## LPS 24:0

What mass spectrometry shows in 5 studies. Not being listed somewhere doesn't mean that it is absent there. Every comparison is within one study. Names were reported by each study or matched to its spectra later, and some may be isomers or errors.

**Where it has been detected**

  intestinal lumen (Homo sapiens)  1 study
  stool (Homo sapiens)  1 study
  A549 cells (Homo sapiens)  1 study
  A549 cells (Homo sapiens with Rickettsia parkeri)  1 study
  feces (Homo sapiens)  1 study
  ear skin (Mus musculus)  1 study
  small intestine (Mus musculus)  1 study
  skeletal muscle (Mus musculus)  1 study